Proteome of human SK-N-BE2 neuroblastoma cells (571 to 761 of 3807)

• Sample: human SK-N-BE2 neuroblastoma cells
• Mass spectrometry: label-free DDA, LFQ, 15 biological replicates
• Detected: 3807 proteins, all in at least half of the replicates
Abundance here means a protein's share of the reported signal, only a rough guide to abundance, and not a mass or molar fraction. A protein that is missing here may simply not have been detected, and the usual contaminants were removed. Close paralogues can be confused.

| gene | abundance (%) | detected in |
| --- | --- | --- |
| SARNP | 0.033 | 15/15 |
| RPS21 | 0.033 | 15/15 |
| DNM2 | 0.033 | 15/15 |
| NUDT21 | 0.033 | 15/15 |
| HCFC1 | 0.033 | 15/15 |
| BTF3 | 0.033 | 15/15 |
| LUC7L2 | 0.033 | 15/15 |
| RAB10 | 0.033 | 15/15 |
| PSMC4 | 0.033 | 15/15 |
| UBE2V2 | 0.032 | 15/15 |
| SF3A3 | 0.032 | 15/15 |
| SRP9 | 0.032 | 15/15 |
| CKAP4 | 0.032 | 15/15 |
| MTA2 | 0.032 | 15/15 |
| FAU | 0.032 | 15/15 |
| BUB3 | 0.032 | 15/15 |
| UQCRC2 | 0.032 | 15/15 |
| PAK2 | 0.032 | 15/15 |
| DYNLL1 | 0.032 | 15/15 |
| SNU13 | 0.032 | 15/15 |
| PSMC2 | 0.032 | 15/15 |
| RAB11B | 0.032 | 15/15 |
| GART | 0.032 | 15/15 |
| PSMC5 | 0.032 | 15/15 |
| RBM25 | 0.032 | 15/15 |
| WDR43 | 0.031 | 15/15 |
| ETFA | 0.031 | 15/15 |
| IDH1 | 0.031 | 15/15 |
| U2SURP | 0.031 | 15/15 |
| STOML2 | 0.031 | 15/15 |
| GLRX3 | 0.031 | 15/15 |
| TCERG1 | 0.031 | 15/15 |
| SLC3A2 | 0.031 | 15/15 |
| YLPM1 | 0.031 | 15/15 |
| IPO9 | 0.031 | 15/15 |
| ATP5PB | 0.031 | 15/15 |
| CSNK2A1/CSNK2A3 | 0.031 | 15/15 |
| CLIC1 | 0.031 | 15/15 |
| PFN2 | 0.031 | 15/15 |
| DCTN2 | 0.031 | 15/15 |
| RCC1 | 0.031 | 15/15 |
| DNM1L | 0.031 | 15/15 |
| KPNA2 | 0.031 | 15/15 |
| PSMB7 | 0.031 | 15/15 |
| BCAT1 | 0.031 | 15/15 |
| ERP29 | 0.031 | 15/15 |
| OTUB1 | 0.03 | 15/15 |
| XPO5 | 0.03 | 15/15 |
| PSMD3 | 0.03 | 15/15 |
| GLUD1/GLUD2 | 0.03 | 15/15 |
| DDX24 | 0.03 | 15/15 |
| CAPZB | 0.03 | 15/15 |
| AIFM1 | 0.03 | 15/15 |
| CTPS1 | 0.03 | 15/15 |
| SRRT | 0.03 | 15/15 |
| UQCRC1 | 0.03 | 15/15 |
| DLST | 0.03 | 15/15 |
| PSMD6 | 0.03 | 15/15 |
| EZR | 0.03 | 15/15 |
| RAB7A | 0.03 | 15/15 |
| CBR1 | 0.03 | 15/15 |
| GGH | 0.03 | 15/15 |
| RDX | 0.03 | 15/15 |
| NUP93 | 0.03 | 15/15 |
| RAD50 | 0.03 | 15/15 |
| UBAP2L | 0.029 | 15/15 |
| EIF2S2 | 0.029 | 15/15 |
| IGF2BP3 | 0.029 | 15/15 |
| PAFAH1B3 | 0.029 | 15/15 |
| EIF3M | 0.029 | 15/15 |
| CHERP | 0.029 | 15/15 |
| ACACA | 0.029 | 15/15 |
| PSMD1 | 0.029 | 15/15 |
| UGGT1 | 0.029 | 15/15 |
| EIF3G | 0.029 | 15/15 |
| EIF3F | 0.029 | 15/15 |
| PUS7 | 0.029 | 15/15 |
| NAT10 | 0.029 | 15/15 |
| TRIM4 | 0.029 | 12/15 |
| SON | 0.029 | 15/15 |
| RANGAP1 | 0.029 | 15/15 |
| ETF1 | 0.029 | 15/15 |
| ADNP | 0.028 | 15/15 |
| GET3 | 0.028 | 15/15 |
| ZNF638 | 0.028 | 15/15 |
| CCDC47 | 0.028 | 15/15 |
| EIF5B | 0.028 | 15/15 |
| COX5B | 0.028 | 15/15 |
| TCOF1 | 0.028 | 15/15 |
| HPRT1 | 0.028 | 15/15 |
| SNRPF | 0.028 | 15/15 |
| RPA1 | 0.028 | 15/15 |
| ATP1A1 | 0.028 | 15/15 |
| BAZ1B | 0.028 | 15/15 |
| SUGP2 | 0.028 | 15/15 |
| CTTN | 0.028 | 15/15 |
| SMARCC2 | 0.028 | 15/15 |
| CORO1C | 0.028 | 15/15 |
| CLIC4 | 0.028 | 15/15 |
| RAD23B | 0.028 | 15/15 |
| ATP6V1A | 0.028 | 15/15 |
| SRSF9 | 0.028 | 15/15 |
| SORD | 0.028 | 15/15 |
| SUMO1 | 0.028 | 15/15 |
| ACAT2 | 0.028 | 15/15 |
| CNOT1 | 0.028 | 15/15 |
| TPT1 | 0.028 | 15/15 |
| XRN2 | 0.027 | 15/15 |
| BTF3L4 | 0.027 | 15/15 |
| HACD3 | 0.027 | 15/15 |
| SFXN1 | 0.027 | 15/15 |
| DPYSL4 | 0.027 | 15/15 |
| MTAP | 0.027 | 15/15 |
| MSH2 | 0.027 | 15/15 |
| WDR36 | 0.027 | 15/15 |
| SMU1 | 0.027 | 15/15 |
| PDS5A | 0.027 | 15/15 |
| CKMT1A | 0.027 | 15/15 |
| PSMC6 | 0.027 | 15/15 |
| PABPN1/BCL2L2 | 0.027 | 15/15 |
| PSMA4 | 0.027 | 15/15 |
| QDPR | 0.026 | 15/15 |
| CEBPZ | 0.026 | 15/15 |
| COPG1 | 0.026 | 15/15 |
| CDK1 | 0.026 | 15/15 |
| GMPS | 0.026 | 15/15 |
| RBM3 | 0.026 | 15/15 |
| SLC25A13 | 0.026 | 15/15 |
| HDLBP | 0.026 | 15/15 |
| ALDH2 | 0.026 | 15/15 |
| NUDT5 | 0.026 | 15/15 |
| ATP5F1C | 0.026 | 15/15 |
| ARCN1 | 0.026 | 15/15 |
| MYL6 | 0.026 | 15/15 |
| RBM8A | 0.026 | 15/15 |
| CRABP1 | 0.026 | 15/15 |
| TOMM70 | 0.026 | 15/15 |
| TXNDC5 | 0.026 | 15/15 |
| FXR1 | 0.026 | 15/15 |
| HEATR1 | 0.026 | 15/15 |
| GNAS | 0.026 | 15/15 |
| HMGN3 | 0.026 | 15/15 |
| SNW1 | 0.025 | 15/15 |
| PSMA2 | 0.025 | 15/15 |
| PFDN2 | 0.025 | 15/15 |
| GLS | 0.025 | 15/15 |
| SDHA | 0.025 | 15/15 |
| ABCF1 | 0.025 | 15/15 |
| NUP155 | 0.025 | 15/15 |
| ANP32E | 0.025 | 15/15 |
| MDC1 | 0.025 | 15/15 |
| AHNAK | 0.025 | 15/15 |
| SF1 | 0.025 | 15/15 |
| RAVER1 | 0.025 | 15/15 |
| CBX5 | 0.025 | 15/15 |
| ASNS | 0.025 | 15/15 |
| RAB5C | 0.025 | 15/15 |
| VPS35 | 0.024 | 15/15 |
| HDHD5 | 0.024 | 15/15 |
| RTRAF | 0.024 | 15/15 |
| U2AF1 | 0.024 | 15/15 |
| PFKP | 0.024 | 15/15 |
| UGDH | 0.024 | 15/15 |
| HMGB3 | 0.024 | 15/15 |
| LBR | 0.024 | 15/15 |
| DDX46 | 0.024 | 15/15 |
| CEP170 | 0.024 | 15/15 |
| ACAA2 | 0.024 | 15/15 |
| FKBP10 | 0.024 | 15/15 |
| APMAP | 0.024 | 15/15 |
| CHORDC1 | 0.024 | 15/15 |
| DPY30 | 0.024 | 15/15 |
| TIMM44 | 0.024 | 15/15 |
| VAT1 | 0.024 | 15/15 |
| RPL38 | 0.024 | 15/15 |
| WARS1 | 0.024 | 15/15 |
| LRRC47 | 0.023 | 15/15 |
| MT-CO2 | 0.023 | 15/15 |
| PITPNB | 0.023 | 15/15 |
| MTA1 | 0.023 | 15/15 |
| NLN | 0.023 | 15/15 |
| DCTN1 | 0.023 | 15/15 |
| TOP2B | 0.023 | 15/15 |
| EIF4G2 | 0.023 | 15/15 |
| B4DLN1 | 0.023 | 15/15 |
| ELAVL3 | 0.023 | 15/15 |
| EIF3J | 0.023 | 15/15 |
| RPLP1 | 0.023 | 14/15 |
| BZW2 | 0.023 | 15/15 |
| GOT1 | 0.023 | 15/15 |
| MTDH | 0.023 | 15/15 |